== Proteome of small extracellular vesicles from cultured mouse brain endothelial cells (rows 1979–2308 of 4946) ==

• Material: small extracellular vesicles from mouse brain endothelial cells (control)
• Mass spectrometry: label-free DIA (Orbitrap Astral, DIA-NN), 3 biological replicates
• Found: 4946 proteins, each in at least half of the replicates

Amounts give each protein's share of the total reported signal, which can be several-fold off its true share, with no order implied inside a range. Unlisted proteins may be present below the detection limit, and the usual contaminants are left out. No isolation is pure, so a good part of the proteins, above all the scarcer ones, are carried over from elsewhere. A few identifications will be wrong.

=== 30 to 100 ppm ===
Gene	Protein name	Known location
Abcc1	Multidrug resistance-associated protein 1	cell membrane and basolateral cell membrane
Abcf3	ATP-binding cassette sub-family F member 3	
Abraxas2	BRISC complex subunit Abraxas 2	cytoplasm and nucleus
Acad9	Complex I assembly factor ACAD9, mitochondrial	mitochondrion
Acat2	Acetyl-CoA acetyltransferase, cytosolic	cytoplasm and cytosol
Ache	Acetylcholinesterase	synapse and secreted
Adam9	Disintegrin and metalloproteinase domain-containing protein 9	cell membrane
Aga	N(4)-(beta-N-acetylglucosaminyl)-L-asparaginase	lysosome
Agpat4	1-acyl-sn-glycerol-3-phosphate acyltransferase delta	endoplasmic reticulum
Agps	Alkyldihydroxyacetonephosphate synthase, peroxisomal	peroxisome
Ahsa2	Activator of 90 kDa heat shock protein ATPase homolog 2	
Ak3	GTP:AMP phosphotransferase AK3, mitochondrial	mitochondrion
Akap10	A-kinase anchor protein 10, mitochondrial	mitochondrion and membrane
Aldh1l1	Cytosolic 10-formyltetrahydrofolate dehydrogenase	cytoplasm and cytosol
Amdhd2	N-acetylglucosamine-6-phosphate deacetylase	
Anapc1	Anaphase-promoting complex subunit 1	
Angptl4	Angiopoietin-related protein 4	secreted and extracellular space
Aox1	Aldehyde oxidase 1	cytoplasm
Ap2a2	AP-2 complex subunit alpha-2	cell membrane and membrane
Ap5z1	AP-5 complex subunit zeta-1	cytoplasm and nucleus
Apaf1	Apoptotic protease-activating factor 1	cytoplasm
Apbb2	Amyloid beta precursor protein binding family B member 2	endoplasmic reticulum and Golgi
Api5	Apoptosis inhibitor 5	nucleus and cytoplasm
Aqr	RNA helicase aquarius	nucleus and nucleoplasm
Arid1b	AT-rich interactive domain-containing protein 1B	nucleus
Arpc5l	Actin-related protein 2/3 complex subunit 5-like protein	cytoplasm and cytoskeleton
Asah2	Neutral ceramidase	cell membrane and membrane raft
Asl	Argininosuccinate lyase	
Atl2	Atlastin-2	endoplasmic reticulum
Atp11c	Phospholipid-transporting ATPase 11C	cell membrane and endoplasmic reticulum
Atp2a2	Sarcoplasmic/endoplasmic reticulum calcium ATPase 2	endoplasmic reticulum and sarcoplasmic reticulum membrane
Atp5mf	ATP synthase F(0) complex subunit f, mitochondrial	mitochondrion
Atp6ap1	V-type proton ATPase subunit S1	endoplasmic reticulum and cytoplasmic vesicle
Atp6v0d1	V-type proton ATPase subunit d 1	membrane and lysosome
Atp6v1d	V-type proton ATPase subunit D	membrane and cytoplasmic vesicle
Atp6v1e1	V-type proton ATPase subunit E 1	apical cell membrane and cytoplasmic vesicle
Atxn10	Ataxin-10	cytoplasm and perinuclear region
Bag3	BAG family molecular chaperone regulator 3	nucleus and cytoplasm
Blvra	Biliverdin reductase A	cytoplasm and cytosol
Bop1	Ribosome biogenesis protein BOP1	nucleus and nucleolus
Borcs5	BLOC-1-related complex subunit 5	lysosome
Brcc3	Lys-63-specific deubiquitinase BRCC36	nucleus and cytoplasm
Cab39	Calcium-binding protein 39	cytoplasm
Cacybp	Calcyclin-binding protein	nucleus and cytoplasm
Caprin1	Caprin-1	cytoplasm and cytoplasmic ribonucleoprotein granule
Cat	Catalase	peroxisome
Ccar2	Cell cycle and apoptosis regulator protein 2	nucleus and cytoplasm
Ccdc50	Coiled-coil domain-containing protein 50	cytoplasm
Ccl2	C-C motif chemokine 2	secreted
Ccs	Copper chaperone for superoxide dismutase	cytoplasm
Ccz1	Vacuolar fusion protein CCZ1 homolog	lysosome
Cd2ap	CD2-associated protein	cytoplasm and cytoskeleton
Cd93	Complement component C1q receptor	cell membrane
Cda	Cytidine deaminase	
Cdc34	Ubiquitin-conjugating enzyme E2 R1	cytoplasm and nucleus
Cdk4	Cyclin-dependent kinase 4	cytoplasm and nucleus
Cdk5	Cyclin-dependent kinase 5	nucleus and cytoplasm
Chmp1b1	Charged multivesicular body protein 1B1	cytoplasm and cytosol
Chrm3	Muscarinic acetylcholine receptor M3	cell membrane and postsynaptic cell membrane
Chst14	Carbohydrate sulfotransferase 14	Golgi
Clec11a	C-type lectin domain family 11 member A	cytoplasm and secreted
Cmpk1	UMP-CMP kinase	nucleus and cytoplasm
Cnot10	CCR4-NOT transcription complex subunit 10	cytoplasm and nucleus
Cnot8	CCR4-NOT transcription complex subunit 8	cytoplasm and nucleus
Cog1	Conserved oligomeric Golgi complex subunit 1	Golgi
Cog2	Conserved oligomeric Golgi complex subunit 2	Golgi
Cog6	Conserved oligomeric Golgi complex subunit 6	Golgi
Col2a1	Collagen alpha-1(II) chain	secreted and extracellular space
Col5a1	Collagen alpha-1(V) chain	secreted and extracellular space
Colec10	Collectin-10	secreted and Golgi
Copz1	Coatomer subunit zeta-1	cytoplasm and Golgi
Cpd	Carboxypeptidase D	cell membrane
Crkl	Crk-like protein	
Crot	Peroxisomal carnitine O-octanoyltransferase	peroxisome
Cspg4	Chondroitin sulfate proteoglycan 4	cell membrane and apical cell membrane
Ctsz	Cathepsin Z	lysosome
Dcaf8	DDB1- and CUL4-associated factor 8	nucleus and cytoplasm
Ddost	Dolichyl-diphosphooligosaccharide--protein glycosyltransferase 48 kDa subunit	endoplasmic reticulum
Ddx39a	ATP-dependent RNA helicase DDX39A	nucleus and cytoplasm
Dhfr	Dihydrofolate reductase	mitochondrion and cytoplasm
Dhx36	ATP-dependent DNA/RNA helicase DHX36	nucleus and cytoplasm
Dhx58	ATP-dependent RNA helicase DHX58	cytoplasm
Dicer1	Endoribonuclease Dicer	cytoplasm
Dkc1	H/ACA ribonucleoprotein complex subunit DKC1	nucleus and nucleolus
Dlgap5	Disks large-associated protein 5	nucleus and cytoplasm
Dlst	Dihydrolipoyllysine-residue succinyltransferase component of 2-oxoglutarate dehydrogenase complex, mitochondrial	mitochondrion and nucleus
Dnaaf5	Dynein axonemal assembly factor 5	cytoplasm and cytoplasmic granule
Dnajc7	DnaJ homolog subfamily C member 7	cytoplasm and nucleus
Dock2	Dedicator of cytokinesis protein 2	endomembrane system and cytoplasm
Drg2	Developmentally-regulated GTP-binding protein 2	nucleus and cytoplasm
Dusp3	Dual specificity protein phosphatase 3	nucleus and cytoplasm
Dynlrb1	Dynein light chain roadblock-type 1	cytoplasm and cytoskeleton
Eea1	Early endosome antigen 1	cytoplasm and early endosome membrane
Efr3a	Protein EFR3 homolog A	cell membrane and cytoplasm
Eif4h	Eukaryotic translation initiation factor 4H	cytoplasm and perinuclear region
Elp3	Elongator complex protein 3	cytoplasm and nucleus
Endod1	Endonuclease domain-containing 1 protein	secreted
Epb41l1	Band 4.1-like protein 1	cytoplasm and cytoskeleton
Etf1	Eukaryotic peptide chain release factor subunit 1	cytoplasm
Exoc1	Exocyst complex component 1	midbody and midbody ring
Fau	Ubiquitin-like FUBI-ribosomal protein eS30 fusion protein	nucleus and cytoplasm
Fbxw11	F-box/WD repeat-containing protein 11	cytoplasm and nucleus
Fgf16	Fibroblast growth factor 16	secreted
Fhip2a	FHF complex subunit HOOK interacting protein 2A	
Fhl1	Four and a half LIM domains protein 1	cytoplasm and nucleus
Fmnl2	Formin-like protein 2	
Fnta	Protein farnesyltransferase/geranylgeranyltransferase type-1 subunit alpha	
Gaa	Lysosomal alpha-glucosidase	lysosome
Gabarapl2	Gamma-aminobutyric acid receptor-associated protein-like 2	cytoplasmic vesicle and autophagosome
Gamt	Guanidinoacetate N-methyltransferase	cell projection and microvillus
Gbp7	Guanylate-binding protein 7	cytoplasmic vesicle membrane
Gemin5	Gem-associated protein 5	nucleus and nucleoplasm
Ggh	Gamma-glutamyl hydrolase	secreted and extracellular space
Ggps1	Geranylgeranyl pyrophosphate synthase	cytoplasm and perinuclear region
Gid8	Glucose-induced degradation protein 8 homolog	cytoplasm and nucleus
Glod4	Glyoxalase domain-containing protein 4	mitochondrion
Gpn3	GPN-loop GTPase 3	
Gstm1	Glutathione S-transferase Mu 1	cytoplasm
Gtf3c4	General transcription factor 3C polypeptide 4	nucleus
Gtse1	G2 and S phase-expressed protein 1	cytoplasm and cytoskeleton
H2az1/H2az2	Histone H2A.Z	nucleus and chromosome
Hadhb	Trifunctional enzyme subunit beta, mitochondrial	mitochondrion and endoplasmic reticulum
Haus4	HAUS augmin-like complex subunit 4	cytoplasm and cytoskeleton
Hectd3	E3 ubiquitin-protein ligase HECTD3	cytoplasm and perinuclear region
Heg1	Protein HEG homolog 1	cell membrane and cell junction
Hgh1	Protein HGH1 homolog	
Hip1	Huntingtin-interacting protein 1	cytoplasm and nucleus
Hnrnpa0	Heterogeneous nuclear ribonucleoprotein A0	nucleus
Hscb	Iron-sulfur cluster co-chaperone protein HscB	cytoplasm and mitochondrion
Hycc1	Hyccin	cytoplasm and cytosol
Idh1	Isocitrate dehydrogenase [NADP] cytoplasmic	cytoplasm and cytosol
Ifrd1	Interferon-related developmental regulator 1	
Igtp	Immunity-related GTPase family M protein 3	endoplasmic reticulum and cytoplasmic vesicle membrane
Inpp5d	Phosphatidylinositol 3,4,5-trisphosphate 5-phosphatase 1	cytoplasm and cell membrane
Ipo11	Importin-11	cytoplasm and nucleus
Ipo4	Importin-4	cytoplasm and nucleus
Ipo8	Importin-8	cytoplasm and nucleus
Itgb1bp1	Integrin beta-1-binding protein 1	nucleus and cytoplasm
Itpr1	Inositol 1,4,5-trisphosphate-gated calcium channel ITPR1	endoplasmic reticulum and cytoplasmic vesicle
Itsn2	Intersectin-2	cytoplasm
Jak2	Tyrosine-protein kinase JAK2	endomembrane system and cytoplasm
Jam3	Junctional adhesion molecule C	cell membrane and cell junction
Kct2	Keratinocyte-associated transmembrane protein 2	membrane
Kidins220	Kinase D-interacting substrate 220	
Lcp1	Plastin-2	cytoplasm and cytoskeleton
Lgals8	Galectin-8	cytoplasmic vesicle and cytoplasm
Lgmn	Legumain	lysosome
Lpar6	Lysophosphatidic acid receptor 6	cell membrane
Lpcat3	Lysophospholipid acyltransferase 5	endoplasmic reticulum
Lrp1b	Low-density lipoprotein receptor-related protein 1B	membrane
Lrrc47	Leucine-rich repeat-containing protein 47	
Lrrc8a	Volume-regulated anion channel subunit LRRC8A	cell membrane and lysosome
Lrrk1	Leucine-rich repeat serine/threonine-protein kinase 1	cytoplasm and cell membrane
Lxn	Latexin	cytoplasm
Map1s	Microtubule-associated protein 1S	nucleus and cytoplasm
Mapk12	Mitogen-activated protein kinase 12	cytoplasm and nucleus
Matn2	Matrilin-2	secreted
Me1	NADP-dependent malic enzyme	cytoplasm
Metap1	Methionine aminopeptidase 1	cytoplasm
Mgat2	Alpha-1,6-mannosyl-glycoprotein 2-beta-N-acetylglucosaminyltransferase	Golgi
Mmp14	Matrix metalloproteinase-14	cell membrane and melanosome
Mob2	MOB kinase activator 2	nucleus and cytoplasm
Mon2	Protein MON2 homolog	early endosome membrane
Mri1	Methylthioribose-1-phosphate isomerase	cytoplasm and nucleus
Mtm1	Myotubularin	cytoplasm and cell membrane
Mtmr2	Phosphatidylinositol-3,5-bisphosphate 3-phosphatase MTMR2	cytoplasm and early endosome membrane
Mtrex	Exosome RNA helicase MTR4	nucleus and nucleoplasm
Mvb12b	Multivesicular body subunit 12B	endosome and late endosome membrane
Myef2	Myelin expression factor 2	nucleus
Myo5a	Unconventional myosin-Va	
Nck1	SH2/SH3 adapter protein Nck1	cytoplasm and endoplasmic reticulum
Ndufs1	NADH-ubiquinone oxidoreductase 75 kDa subunit, mitochondrial	mitochondrion
Ndufs3	NADH dehydrogenase [ubiquinone] iron-sulfur protein 3, mitochondrial	mitochondrion
Necap2	Adaptin ear-binding coat-associated protein 2	cytoplasmic vesicle and clathrin-coated vesicle membrane
Nek9	Serine/threonine-protein kinase Nek9	cytoplasm and nucleus
Nipsnap2	Protein NipSnap homolog 2	mitochondrion and cytoplasm
Nnmt	Nicotinamide N-methyltransferase	cytoplasm
Nol6	Nucleolar protein 6	nucleus and nucleolus
Nop2	28S rRNA (cytosine-C(5))-methyltransferase	nucleus and nucleolus
Nsfl1c	NSFL1 cofactor p47	nucleus and Golgi
Nsun2	RNA cytosine C(5)-methyltransferase NSUN2	nucleus and nucleolus
Numa1	Nuclear mitotic apparatus protein 1	nucleus and nucleoplasm
Nup214	Nuclear pore complex protein Nup214	nucleus and nuclear pore complex
Nxf1	Nuclear RNA export factor 1	nucleus and nucleoplasm
Oas1a	2'-5'-oligoadenylate synthase 1A	cytoplasm and mitochondrion
Oat	Ornithine aminotransferase, mitochondrial	mitochondrion
Oga	Protein O-GlcNAcase	cytoplasm and nucleus
Ogfr	Opioid growth factor receptor	cytoplasm and nucleus
Olfml3	Olfactomedin-like protein 3	secreted
Opa1	Dynamin-like GTPase OPA1, mitochondrial	mitochondrion
Otud7b	OTU domain-containing protein 7B	cytoplasm and nucleus
Oxr1	Oxidation resistance protein 1	mitochondrion and nucleus
Oxsr1	Serine/threonine-protein kinase OSR1	cytoplasm
Pald1	Paladin	cytoplasm and cytosol
Palm	Paralemmin-1	cell membrane and cell projection
Pals2	Protein PALS2	membrane
Pank2	Pantothenate kinase 2, mitochondrial	cytoplasm and cytosol
Parp1	Poly [ADP-ribose] polymerase 1	chromosome and nucleus
Pcdh1	Protocadherin 1	
Pdap1	28 kDa heat- and acid-stable phosphoprotein	
Pde12	2',5'-phosphodiesterase 12	mitochondrion
Pde2a	cGMP-dependent 3',5'-cyclic phosphodiesterase	cytoplasm and mitochondrion
Pdlim7	PDZ and LIM domain protein 7	cytoplasm and cytoskeleton
Pdpk1	3-phosphoinositide-dependent protein kinase 1	cytoplasm and nucleus
Pef1	Peflin	cytoplasm and endoplasmic reticulum
Pfkm	ATP-dependent 6-phosphofructokinase, muscle type	cytoplasm and cell projection
Pfn2	Profilin-2	cytoplasm and cytoskeleton
Pgls	6-phosphogluconolactonase	cytoplasm
Pgm2l1	Glucose 1,6-bisphosphate synthase	cytoplasm and cytosol
Phlda3	Pleckstrin homology-like domain family A member 3	cytoplasm and membrane
Pigs	GPI-anchor transamidase component PIGS	endoplasmic reticulum
Pip4p1	Type 1 phosphatidylinositol 4,5-bisphosphate 4-phosphatase	late endosome membrane and lysosome
Plaur	Urokinase plasminogen activator surface receptor	cell membrane and secreted
Plod2	Procollagen-lysine,2-oxoglutarate 5-dioxygenase 2	rough endoplasmic reticulum membrane
Plpp3	Phospholipid phosphatase 3	cell membrane and basolateral cell membrane
Pnpt1	Polyribonucleotide nucleotidyltransferase 1, mitochondrial	cytoplasm and mitochondrion
Pogz	Pogo transposable element with ZNF domain	nucleus and chromosome
Polr1h	DNA-directed RNA polymerase I subunit RPA12	nucleus and nucleolus
Polr2a	DNA-directed RNA polymerase II subunit RPB1	nucleus and cytoplasm
Polr2b	DNA-directed RNA polymerase II subunit RPB2	nucleus
Ppp1r12b	Protein phosphatase 1 regulatory subunit 12B	cytoplasm and cytoskeleton
Ppp1r9b	Neurabin-2	cytoplasm and cytoskeleton
Ppp6c	Serine/threonine-protein phosphatase 6 catalytic subunit	mitochondrion and cytoplasm
Prcp	Lysosomal Pro-X carboxypeptidase	lysosome
Prelp	Prolargin	secreted and extracellular space
Prkaa1	5'-AMP-activated protein kinase catalytic subunit alpha-1	cytoplasm and nucleus
Prkaca	cAMP-dependent protein kinase catalytic subunit alpha	cytoplasm and cell membrane
Prkar2a	cAMP-dependent protein kinase type II-alpha regulatory subunit	cytoplasm and cell membrane
Psen1	Presenilin-1	endoplasmic reticulum and Golgi
Psmd9	26S proteasome non-ATPase regulatory subunit 9	
Psme2	Proteasome activator complex subunit 2	
Psme3	Proteasome activator complex subunit 3	nucleus and cytoplasm
Ptprf	Receptor-type tyrosine-protein phosphatase F	membrane
Ptprg	Receptor-type tyrosine-protein phosphatase gamma	membrane
Ptprj	Receptor-type tyrosine-protein phosphatase eta	cell membrane and cell projection
Pxk	PX domain-containing protein kinase-like protein	cytoplasm and cell membrane
Pycr2	Pyrroline-5-carboxylate reductase 2	cytoplasm and mitochondrion
Pycr3	Pyrroline-5-carboxylate reductase 3	cytoplasm
Q8K207	Uncharacterized protein C1orf21 homolog	
Rab11a	Ras-related protein Rab-11A	cell membrane and endosome membrane
Rab18	Ras-related protein Rab-18	endoplasmic reticulum and Golgi
Rab23	Ras-related protein Rab-23	cell membrane and cytoplasm
Rab32	Ras-related protein Rab-32	mitochondrion and cytoplasmic vesicle
Rab4a	Ras-related protein Rab-4A	membrane and cytoplasm
Rabep1	Rab GTPase-binding effector protein 1	cytoplasm and early endosome
Rasa4	Ras GTPase-activating protein 4	cytoplasm and cytosol
Rassf8	Ras association domain-containing protein 8	
Rbbp4	Histone-binding protein RBBP4	nucleus and chromosome
Rbm39	RNA-binding protein 39	nucleus
Rbpms2	RNA-binding protein with multiple splicing 2	cytoplasm and nucleus
Rcc2	Protein RCC2	nucleus and nucleolus
Reep5	Receptor expression-enhancing protein 5	endoplasmic reticulum and sarcoplasmic reticulum membrane
Rfc3	Replication factor C subunit 3	nucleus
Rgs19	Regulator of G-protein signaling 19	membrane
Rnf13	E3 ubiquitin-protein ligase RNF13	endoplasmic reticulum and late endosome membrane
Rpl36a	Large ribosomal subunit protein eL42	cytoplasm
Rps10	Small ribosomal subunit protein eS10	cytoplasm and nucleus
S100a13	Protein S100-A13	cytoplasm and secreted
Samd9l	Sterile alpha motif domain-containing protein 9-like	early endosome and mitochondrion
Sbf1	Myotubularin-related protein 5	cytoplasm and perinuclear region
Scamp2	Secretory carrier-associated membrane protein 2	Golgi and recycling endosome membrane
Scamp3	Secretory carrier-associated membrane protein 3	membrane
Scube1	Signal peptide, CUB and EGF-like domain-containing protein 1	secreted and cell membrane
Sdf2	Stromal cell-derived factor 2	secreted
Selenbp2	Selenium-binding protein 2	nucleus and cytoplasm
Serpina10	Protein Z-dependent protease inhibitor	secreted
Sh3bp4	SH3 domain-binding protein 4	membrane and clathrin-coated pit
Sh3glb1	Endophilin-B1	cytoplasm and Golgi
Slc12a4	Solute carrier family 12 member 4	cell membrane
Slc39a10	Zinc transporter ZIP10	cell membrane and apical cell membrane
Slc44a1	Choline transporter-like protein 1	cell membrane and mitochondrion
Slk	STE20-like serine/threonine-protein kinase	cytoplasm
Snrpd2	Small nuclear ribonucleoprotein Sm D2	cytoplasm and cytosol
Snrpf	Small nuclear ribonucleoprotein F	cytoplasm and cytosol
Snx27	Sorting nexin-27	early endosome membrane and cytoplasm
Sorbs1	Sorbin and SH3 domain-containing protein 1	cell junction and adherens junction
Spag9	C-Jun-amino-terminal kinase-interacting protein 4	cytoplasm and perinuclear region
Sqstm1	Sequestosome-1	cytoplasmic vesicle and autophagosome
Srpra	Signal recognition particle receptor subunit alpha	endoplasmic reticulum
Srsf11	Serine and arginine-rich splicing factor 11	
Srsf7	Serine/arginine-rich splicing factor 7	nucleus and cytoplasm
Ssrp1	FACT complex subunit SSRP1	nucleus and chromosome
Strn3	Striatin-3	cytoplasm and membrane
Stx3	Syntaxin-3	membrane and photoreceptor inner segment
Sumo2	Small ubiquitin-related modifier 2	nucleus and pml body
Supt6h	Transcription elongation factor SPT6	nucleus
Syne3	Nesprin-3	nucleus and rough endoplasmic reticulum
Tbcd	Tubulin-specific chaperone D	cell junction and tight junction
Tbcel	Tubulin-specific chaperone cofactor E-like protein	cytoplasm and cytoskeleton
Tbl3	Transducin beta-like protein 3	nucleus and nucleolus
Tdp2	Tyrosyl-DNA phosphodiesterase 2	nucleus and pml body
Tfg	TFG protein	
Tgfbi	Transforming growth factor-beta-induced protein ig-h3	secreted and extracellular space
Thoc2	THO complex subunit 2	nucleus and cytoplasm
Tlr4	Toll-like receptor 4	cell membrane and early endosome
Tmem106b	Transmembrane protein 106B	late endosome membrane and lysosome
Tmem59	Transmembrane protein 59	late endosome membrane and lysosome
Tmlhe	Trimethyllysine dioxygenase, mitochondrial	mitochondrion
Tnks1bp1	182 kDa tankyrase-1-binding protein	nucleus and cytoplasm
Tra2b	Transformer-2 protein homolog beta	nucleus
Trim3	Tripartite motif-containing protein 3	cytoplasm and early endosome
Trio	Triple functional domain protein	cytoplasm and cell projection
Triobp	TRIO and F-actin-binding protein	nucleus and cytoplasm
Tsc2	Tuberin	lysosome and cytoplasm
Tsc22d4	TSC22 domain family protein 4	nucleus and cytoplasm
Tsn	Translin	cytoplasm and nucleus
Ttc1	Tetratricopeptide repeat protein 1	
Ttk	Dual specificity protein kinase TTK	
Tulp3	Tubby-related protein 3	nucleus and cell membrane
Uaca	Uveal autoantigen with coiled-coil domains and ankyrin repeats	nucleus and cytoplasm
Ube2l6	Ubiquitin/ISG15-conjugating enzyme E2 L6	
Ube2o	(E3-independent) E2 ubiquitin-conjugating enzyme UBE2O	cytoplasm and nucleus
Ubqln2	Ubiquilin-2	cytoplasm and nucleus
Uchl5	Ubiquitin carboxyl-terminal hydrolase isozyme L5	cytoplasm and nucleus
Uckl1	Uridine-cytidine kinase-like 1	cytoplasm and nucleus
Usp10	Ubiquitin carboxyl-terminal hydrolase 10	cytoplasm and nucleus
Usp15	Ubiquitin carboxyl-terminal hydrolase 15	cytoplasm and nucleus
Uxs1	UDP-glucuronic acid decarboxylase 1	Golgi
Vbp1	Prefoldin subunit 3	cytoplasm and nucleus
Vps36	Vacuolar protein-sorting-associated protein 36	cytoplasm and endosome
Vps50	Syndetin	recycling endosome and membrane
Wdr11	WD repeat-containing protein 11	cytoplasm and cytoskeleton
Wdr36	WD repeat domain 36	
Wdr76	WD repeat-containing protein 76	
Wdr91	WD repeat-containing protein 91	early endosome membrane and late endosome membrane
Xdh	Xanthine dehydrogenase/oxidase	cytoplasm and peroxisome
Xpr1	Solute carrier family 53 member 1	cell membrane
Xrcc1	DNA repair protein XRCC1	nucleus and chromosome
Xylt2	Xylosyltransferase 2	Golgi and secreted
Yif1b	Protein YIF1B	endoplasmic reticulum and Golgi